## Cupriavidus metallidurans Rmet_2830 (AAA_23 domain-containing protein)

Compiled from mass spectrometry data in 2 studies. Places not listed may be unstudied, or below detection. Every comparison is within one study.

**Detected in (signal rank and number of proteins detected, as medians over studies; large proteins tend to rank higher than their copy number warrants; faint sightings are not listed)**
  cultured cells  #640 of 1900 (2 studies, 240 to 1000)

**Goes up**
  copper ions (3 days) vs untreated — Cupriavidus metallidurans CH34 cells in mineral water — 2.1-fold (n=3)
  copper ions (4 days) vs untreated — Cupriavidus metallidurans CH34 cells in mineral water — 2.3-fold (n=3)